FBL Fibrillarin, Equus caballus

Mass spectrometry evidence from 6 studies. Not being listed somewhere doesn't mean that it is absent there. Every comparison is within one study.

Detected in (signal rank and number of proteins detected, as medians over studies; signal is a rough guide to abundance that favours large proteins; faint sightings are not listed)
- articular cartilage; rank 500 of 3000 (1 study)
- endometrium; rank 520 of 2000 (1 study)
- common digital extensor tendon; rank 840 of 3800 (1 study)
- superficial digital flexor tendon; rank 990 of 4600 (1 study)
- deep digital flexor tendon; rank 1400 of 3900 (1 study)
- myofibroblasts; rank 1500 of 3200 (1 study)
- left atrium; rank 2200 of 3800 (2 studies, 1800 to 2700)
- right atrium; rank 2300 of 3900 (2 studies, 2000 to 2600)
- right ventricle; rank 2700 of 4600 (1 study)
- left ventricle; rank 3000 of 4500 (1 study)

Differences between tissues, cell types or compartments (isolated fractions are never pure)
- Equus caballus | deep digital flexor tendon vs common digital extensor tendon | 1.8-fold lower (n=19)